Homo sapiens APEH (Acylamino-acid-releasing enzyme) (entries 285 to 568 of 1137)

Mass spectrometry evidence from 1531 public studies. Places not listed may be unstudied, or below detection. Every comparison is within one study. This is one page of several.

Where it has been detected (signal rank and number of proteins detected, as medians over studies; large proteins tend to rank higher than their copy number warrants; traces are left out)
* KG-1 cells: #930 of 6000 (1 study)
* differentiated neural progenitor cells: #920 of 5900 (1 study)
* cerebral organoids: #880 of 5400 (9 studies, middle half 800 to 980)
* K562 cells: #920 of 5900 (23 studies, middle half 850 to 1200)
* DLD-1 cells: #780 of 4200 (8 studies, middle half 620 to 830)
* iPSC-derived cardiomyocyte differentiation culture: #790 of 4400 (1 study)
* NIH:OVCAR-3 cells: #840 of 4900 (1 study)
* RPMI-8226 cells: #840 of 4900 (3 studies, 750 to 880)
* HCC1937 cells: #770 of 4100 (1 study)
* glioblastoma stem cells: #700 of 3400 (1 study)
* cerebral cortex: #890 of 5500 (5 studies, 740 to 1200)
* organotypic epidermis: #990 of 6700 (1 study)
* articular chondrocytes: #1000 of 7200 (1 study)
* MD55A3 cells: #1100 of 7700 (1 study)
* RERF-LC-KJ cells: #690 of 3300 (1 study)
* PLB-985 cells: #930 of 5900 (1 study)
* RKO cells: #880 of 5200 (9 studies, middle half 830 to 1500)
* OVCAR-8 cells: #940 of 6000 (3 studies, 590 to 980)
* low-density neutrophils: #690 of 3200 (1 study)
* astrocytes: #770 of 4000 (3 studies, 690 to 1500)
* OE19 cells: #690 of 3200 (1 study)
* SK-HEP-1 cells: #740 of 3600 (1 study)
* GAMG cells: #1000 of 7000 (2 studies, 810 to 1200)
* pericytes (Homo sapiens with Severe acute respiratory syndrome coronavirus 2): #980 of 6500 (1 study)
* SH-SY5Y cells: #1000 of 7100 (15 studies, middle half 820 to 1300)
* synovial membrane: #1000 of 7000 (1 study)
* HepAD38 cells: #820 of 4400 (1 study)
* SW48 cells: #720 of 3400 (1 study)
* HFFF-TERT fibroblasts (Homo sapiens with human cytomegalovirus): #940 of 5800 (1 study)
* dermal lymphatic endothelial cells: #840 of 4600 (1 study)
* medulla oblongata: #670 of 2900 (1 study)
* iPSC-derived neural cells: #1100 of 8300 (1 study)
* small airway: #640 of 2600 (1 study)
* microglia: #1100 of 7200 (1 study)
* OPM-2 cells: #1100 of 8100 (1 study)
* low-grade serous ovarian cancer cells: #720 of 3400 (1 study)
* ovarian tumor: #1100 of 7300 (3 studies, 930 to 1100)
* urothelial cells (Homo sapiens with BK polyomavirus): #1100 of 7500 (1 study)
* NB4 cells: #880 of 4900 (2 studies, 870 to 880)
* Caco-2 cells: #880 of 4900 (6 studies, 700 to 1100)
* HepG2 cells: #960 of 5800 (21 studies, middle half 800 to 1100)
* A2780 cells: #1100 of 7300 (3 studies, 760 to 1100)
* iPSC-derived neurons: #1000 of 6800 (6 studies, 830 to 1400)
* UPMD2 cells: #710 of 3200 (1 study)
* HFFF2 cells: #1000 of 6700 (1 study)
* alveoli: #470 of 1400 (1 study)
* OCI-Ly1 cells: #1100 of 7900 (1 study)
* MCF-7 cells: #860 of 4600 (31 studies, middle half 700 to 1100)
* meningioma: #590 of 2100 (1 study)
* cortical plate: #650 of 2600 (1 study)
* HFFF-TERT fibroblasts: #1100 of 6900 (2 studies, 960 to 1200)
* iPSC-derived macrophages: #860 of 4500 (4 studies, 690 to 1200)
* A375 cells: #980 of 5900 (14 studies, middle half 920 to 1300)
* iPSC-derived dopaminergic neurons: #1200 of 8800 (1 study)
* upper respiratory tract swabs (Homo sapiens with Severe acute respiratory syndrome coronavirus 2): #450 of 1200 (1 study)
* epithelium overlying fibroblastic foci: #640 of 2500 (1 study)
* OCI-AML3 cells: #850 of 4300 (3 studies, 730 to 860)
* HFFF-TERT fibroblasts (Homo sapiens with Human betaherpesvirus 5): #1100 of 7000 (2 studies, 1000 to 1100)
* U-87 MG cells: #930 of 5200 (4 studies, 620 to 1100)
* Huh1 cells: #990 of 5900 (2 studies, 930 to 1000)
* IGROV1 cells: #930 of 5200 (1 study)
* SUIT-2.028 cells: #540 of 1700 (1 study)
* MCF10A cells: #760 of 3400 (11 studies, middle half 640 to 1100)
* type 2 skeletal muscle fibers: #570 of 1900 (1 study)
* exocrine pancreas: #990 of 5800 (2 studies, 840 to 1100)
* colon mucosa: #790 of 3700 (4 studies, 720 to 880)
* bone marrow mesenchymal stem cells: #970 of 5500 (2 studies, 760 to 1200)
* bone marrow plasma cells: #920 of 4900 (2 studies, 740 to 1100)
* SeAx cells: #770 of 3500 (1 study)
* breast tumor: #790 of 3700 (8 studies, middle half 710 to 920)
* Tig120 fibroblasts: #770 of 3500 (1 study)
* CD34+ bone marrow cells: #840 of 4100 (1 study)
* colon: #860 of 4300 (8 studies, middle half 800 to 960)
* small intestine epithelium: #390 of 890 (1 study)
* NT2 cells: #1000 of 6100 (2 studies)
* NCM460 cells: #480 of 1300 (1 study)
* monocytes: #710 of 2900 (4 studies, 220 to 940)
* HAP1 cells: #1100 of 7000 (12 studies, middle half 920 to 1200)
* peripheral blood leukemia cells: #1000 of 5600 (3 studies, 950 to 1200)
* surgical drain fluid: #550 of 1700 (1 study)
* blood platelets: #680 of 2600 (4 studies, 650 to 1800)
* HFFF-TERT fibroblasts (Homo sapiens with Vaccinia virus): #1100 of 6900 (2 studies, 1000 to 1200)
* iPSC-derived myoblasts: #1000 of 5700 (1 study)
* OMM2.5 cells: #770 of 3400 (1 study)
* cultured adipocytes: #1000 of 6000 (1 study)
* C3A cells: #790 of 3400 (1 study)
* PC-3 and PC-3M cells: #690 of 2600 (1 study)
* pancreatic tumor: #960 of 5100 (4 studies, 830 to 1300)
* bone marrow leukemic blasts: #630 of 2200 (1 study)
* hESC-derived organoids: #1100 of 7200 (1 study)
* 143B cells: #910 of 4500 (1 study)
* glioblastoma cells: #960 of 5000 (6 studies, 680 to 1700)
* prostate cancer organoids: #1100 of 7100 (1 study)
* A431/CCKBR cells: #800 of 3500 (1 study)
* valve interstitial cells: #1200 of 7600 (1 study)
* THP-1 macrophages (Homo sapiens with Vaccinia virus): #1200 of 7200 (1 study)
* platelets: #760 of 3100 (7 studies, 260 to 940)
* SKOV3-IP1 cells: #1100 of 6300 (1 study)
* iPSC-derived midbrain dopaminergic neurons: #1100 of 6800 (2 studies, 900 to 1400)
* ALL-SIL cells: #780 of 3300 (1 study)
* dermal microvascular endothelial cells: #1100 of 6700 (2 studies, 840 to 1400)
* LN-18 cells: #650 of 2300 (1 study)
* left ventricle: #980 of 5000 (5 studies, 940 to 1100)
* H9 embryonic stem cells: #930 of 4600 (1 study)
* gingival crevicular fluid: #410 of 880 (1 study)
* olfactory bulb: #760 of 3000 (2 studies, 760 to 770)
* honeycomb cyst airway: #820 of 3500 (1 study)
* ABC-1 cells: #800 of 3300 (1 study)
* colorectal tumor: #880 of 4000 (5 studies, 680 to 970)
* metastatic tumor: #640 of 2100 (1 study)
* skin dermal-epidermal junction: #420 of 920 (1 study)
* HEL92.1.7 cells: #1100 of 5800 (1 study)
* thoracic aorta: #1200 of 6800 (1 study)
* HEK293A cells: #930 of 4400 (1 study)
* seminal plasma: #390 of 780 (1 study)
* CHME3 cells: #870 of 3800 (1 study)
* CHLA-266 cells: #740 of 2700 (1 study)
* prostate tumor xenograft: #550 of 1500 (1 study)
* H292 cells: #580 of 1700 (1 study)
* bronchial epithelial cells (Homo sapiens with Severe acute respiratory syndrome-related coronavirus): #1100 of 5400 (1 study)
* iPSC-derived cardiomyocytes: #970 of 4600 (8 studies, middle half 690 to 1400)
* skeletal muscle myotubes: #840 of 3400 (2 studies, 470 to 1200)
* monocyte-derived macrophages: #890 of 3900 (10 studies, middle half 540 to 1000)
* CD3+ T cells: #800 of 3100 (1 study)
* ML-2 cells: #1100 of 5800 (1 study)
* melanoma: #1200 of 7300 (3 studies, 430 to 1400)
* carotid artery: #670 of 2200 (1 study)
* gastric cancer cell lines: #1200 of 7500 (1 study)
* umbilical cord blood: #670 of 2200 (1 study)
* skin-derived mast cells: #920 of 4100 (1 study)
* skin tumor: #1200 of 6500 (1 study)
* MFM223 and MDA-MB-231 cells: #1200 of 6900 (1 study)
* NCI-H838 cells: #810 of 3100 (1 study)
* HEK293 Flp-In cells: #1300 of 8400 (1 study)
* THP-1 cells: #970 of 4400 (19 studies, middle half 760 to 1400)
* frontal cortex: #880 of 3700 (5 studies, 780 to 1100)
* NCH82 cells: #740 of 2600 (1 study)
* stratum corneum: #860 of 3500 (1 study)
* ARPE-19 cells: #1200 of 6600 (2 studies, 1000 to 1300)
* lung: #820 of 3200 (10 studies, middle half 560 to 970)
* subcutaneous adipose tissue: #810 of 3100 (4 studies, 660 to 1500)
* stem cell-derived islets: #1000 of 4700 (1 study)
* brain organoids (Homo sapiens with Oropouche virus): #1100 of 5200 (1 study)
* THP-1 cells (Homo sapiens with Semliki Forest virus): #1000 of 4900 (1 study)
* exocrine pancreas parenchyma: #720 of 2500 (1 study)
* pancreatic cancer cells: #1200 of 6300 (3 studies, 1100 to 1400)
* WI-38 cells: #730 of 2500 (1 study)
* dental pulp stem cells: #970 of 4400 (1 study)
* hippocampus: #950 of 4100 (4 studies, 310 to 1000)
* KM12 cells: #1100 of 5500 (2 studies, 740 to 1400)
* RS4;11 cells: #1100 of 5800 (1 study)
* vertebral bone marrow: #410 of 760 (1 study)
* 2102Ep cells: #840 of 3200 (1 study)
* lung microvascular endothelial cells: #1000 of 4600 (1 study)
* QBI-293 cells: #1200 of 7000 (1 study)
* SK-MEL-28 cells: #1200 of 7000 (2 studies, 910 to 1600)
* Panc-1 cells: #1100 of 5600 (8 studies, middle half 880 to 1300)
* T24 cells: #990 of 4400 (4 studies, 700 to 1100)
* liver spheroids: #1200 of 5900 (1 study)
* dorsolateral prefrontal cortex: #800 of 2800 (1 study)
* hepatocyte spheroids: #850 of 3200 (3 studies, 730 to 1100)
* naive B cells: #860 of 3300 (2 studies, 310 to 1400)
* Merkel cell carcinoma xenograft tumor (Homo sapiens with Mus musculus): #1600 of 11000 (1 study)
* RT-112 cells: #760 of 2600 (2 studies, 470 to 1100)
* OECM-1 cells: #1200 of 6700 (1 study)
* lung tumor: #1000 of 4700 (5 studies, 680 to 2600)
* pancreatic stroma: #680 of 2000 (1 study)
* hepatic progenitor cells: #880 of 3400 (1 study)
* OVSAHO cells: #1100 of 5000 (1 study)
* thymus: #840 of 3100 (1 study)
* HepaRG cells: #720 of 2200 (3 studies, 370 to 860)
* iPSC-derived podocytes: #890 of 3400 (1 study)
* Huh7 cells: #1300 of 7300 (10 studies, middle half 1200 to 2300)
* urinary bladder: #840 of 3100 (2 studies, 750 to 940)
* OVCAR-3 cells: #1300 of 7300 (3 studies, 830 to 2700)
* right atrium: #1100 of 5200 (2 studies)
* MOLM-13 cells: #1100 of 4800 (4 studies, 890 to 1600)
* cholangiocytes: #1300 of 7500 (1 study)
* bronchial epithelial cells (Homo sapiens with Severe acute respiratory syndrome coronavirus 2): #1100 of 5400 (1 study)
* MKN cells: #730 of 2200 (1 study)
* Panc 10.05 cells: #1100 of 5500 (1 study)
* left atrium: #1100 of 5300 (1 study)
* NT2-D1 cells: #1100 of 4800 (1 study)
* A549 cells (Homo sapiens with Influenza A virus): #1300 of 7100 (4 studies, 1100 to 2000)
* LUHMES cells: #1100 of 4700 (2 studies, 700 to 1400)
* placenta: #620 of 1600 (3 studies, 530 to 960)
* KMS-34 cells: #1100 of 4700 (1 study)
* SW1710 cells: #780 of 2500 (1 study)
* NCI-H292 cells: #700 of 2000 (1 study)
* Hs 578T cells: #1200 of 5600 (2 studies, 770 to 1600)
* LM3 cells: #1100 of 5300 (1 study)
* RMG-1 cells: #790 of 2500 (1 study)
* CaOV3 cells: #1100 of 5000 (1 study)
* coronary artery smooth muscle cells: #940 of 3600 (2 studies, 710 to 1200)
* AML cells: #1200 of 5800 (4 studies, 310 to 3200)
* A549 cells: #1200 of 6200 (27 studies, middle half 1100 to 1300)
* anus: #800 of 2600 (1 study)
* Ishikawa cells: #1200 of 5400 (2 studies, 700 to 1600)
* retina: #1000 of 4100 (2 studies)
* naive T cells: #1200 of 5400 (1 study)
* RPE1 cells: #980 of 3800 (4 studies, 780 to 1400)
* umbilical vein endothelial cells: #1200 of 5600 (4 studies, 1100 to 1500)
* keratinocytes: #1000 of 4100 (6 studies, 860 to 1700)
* T2 cells: #1100 of 4700 (1 study)
* granulosa cells: #1000 of 4000 (4 studies, 980 to 1100)
* hippocampal graft (Homo sapiens with Mus musculus): #1400 of 7600 (1 study)
* regulatory T cells: #890 of 3100 (1 study)
* MEG-01 cells: #1400 of 7300 (2 studies, 1300 to 1400)
* blood outgrowth endothelial cells: #1500 of 8300 (1 study)
* ReN-derived astrocytes: #770 of 2300 (1 study)
* hepatocyte-like cells: #920 of 3300 (1 study)
* dermal fibroblasts: #1200 of 5300 (10 studies, middle half 1100 to 1500)
* A431 cells: #1300 of 6200 (4 studies, 1200 to 2300)
* LN-229 cells: #860 of 2900 (1 study)
* LGG275 astrocytoma cells: #1200 of 5300 (1 study)
* MOLT-16 cells: #930 of 3400 (1 study)
* transplanted colon organoids: #1100 of 4700 (1 study)
* right ventricle myocardium: #830 of 2600 (1 study)
* iPSC-derived astrocytes: #1300 of 6800 (4 studies, 740 to 2900)
* left ventricle myocardium: #850 of 2700 (2 studies, 770 to 930)
* HFFF2 cells (Homo sapiens with Human betaherpesvirus 5): #1300 of 6800 (1 study)
* aortic endothelial cells: #1300 of 6100 (2 studies, 990 to 1600)
* peripheral blood AML blasts: #1200 of 5500 (1 study)
* P12-ICHIKAWA cells: #940 of 3300 (1 study)
* VM-Cub-1 cells: #800 of 2400 (1 study)
* nasal epithelium ALI culture (Homo sapiens with Severe acute respiratory syndrome coronavirus 2): #1100 of 4300 (1 study)
* nasal epithelium ALI culture: #1100 of 4300 (1 study)
* nasal secretions: #610 of 1400 (1 study)
* acute myeloid leukemia cells: #1100 of 4300 (1 study)
* semen: #690 of 1800 (1 study)
* HT-1080 cells: #1200 of 5000 (5 studies, 1100 to 1300)
* neural stem cell spheroids: #840 of 2600 (1 study)
* brain endothelial cells: #1500 of 8500 (1 study)
* cancer cell lines: #1400 of 6900 (2 studies, 460 to 2300)
* Huh7 cells (Homo sapiens with SARS coronavirus): #1300 of 6500 (1 study)
* MEL202 R625G-DEG cells: #1500 of 7900 (1 study)
* seminal vesicle: #700 of 1800 (1 study)
* neural progenitor cells: #1000 of 4000 (6 studies, 420 to 2100)
* skin: #820 of 2400 (12 studies, middle half 480 to 980)
* CD8+ T cells: #800 of 2400 (4 studies, 260 to 950)
* conventional CD4+ T cells: #900 of 3000 (1 study)
* HEK293T cells (Homo sapiens with Human immunodeficiency virus 2): #470 of 820 (1 study)
* RCC4 cells: #1300 of 6300 (1 study)
* BLM cells: #1500 of 7700 (1 study)
* motor cortex: #920 of 3000 (1 study)
* SK-OV-3 cells: #1100 of 4400 (4 studies, 930 to 1600)
* liver endothelial cells: #1500 of 8400 (1 study)
* cardiac endothelial cells: #1500 of 8400 (1 study)
* HPNE cells: #1200 of 4900 (1 study)
* gingival fibroblasts (Homo sapiens with Human alphaherpesvirus 1): #1200 of 5200 (1 study)
* pancreatic islets: #1100 of 4700 (3 studies, 560 to 1600)
* heart left ventricle: #930 of 3100 (5 studies, 620 to 1600)
* heart: #990 of 3500 (4 studies, 560 to 1300)
* sonicate fluid: #730 of 1900 (2 studies, 340 to 1100)
* brain: #1200 of 4700 (5 studies, 620 to 1900)
* peripheral blood leukocytes: #1100 of 4100 (1 study)
* double-positive cells: #1300 of 5800 (1 study)
* osteosarcoma cells: #1400 of 7100 (1 study)
* ileum: #1000 of 3500 (1 study)
* NCI-H929 cells: #1600 of 8500 (1 study)
* lung endothelial cells: #1600 of 8500 (1 study)
* H441 cells: #1500 of 7600 (3 studies, 1200 to 1600)
* ChiPS4 cells: #1100 of 3900 (1 study)
* monocytes (Homo sapiens with Zika virus): #910 of 2800 (1 study)
* MKL-1 cells (Homo sapiens with Merkel cell polyomavirus): #1100 of 3900 (1 study)
* A-498 cells: #1200 of 5300 (2 studies, 1200 to 1300)
* mesenchymal stem cells: #1300 of 6300 (3 studies, 1100 to 1600)
* ACHN cells: #1000 of 3400 (1 study)
* arterial media: #440 of 670 (1 study)
* SUP-T1 cells: #890 of 2700 (2 studies, 780 to 1000)
* pancreatic tumor epithelium: #960 of 3200 (1 study)
* bronchial epithelial cells: #1000 of 3700 (3 studies, 780 to 1100)
* monocyte-derived dendritic cells: #790 of 2100 (1 study)
* kidney organoids: #1100 of 3800 (2 studies, 990 to 1100)
* HaCaT cells: #1200 of 4900 (6 studies, 1000 to 1800)
* epidermal keratinocytes: #940 of 2900 (3 studies, 780 to 1500)
* intrahepatic cholangiocarcinoma cell lines: #890 of 2700 (1 study)
* KBM-7 cells: #1500 of 7500 (1 study)
* hCMEC/D3 cells: #1300 of 5500 (2 studies, 980 to 1600)
* prostate: #870 of 2500 (3 studies, 630 to 1200)
* Calu-3 cells: #1500 of 7400 (2 studies, 820 to 2200)
* proximal colon: #680 of 1600 (1 study)
* MDA-MB-231 cells: #1200 of 4700 (35 studies, middle half 910 to 1600)
* HFF-1 cells: #1200 of 4700 (4 studies, 1000 to 1800)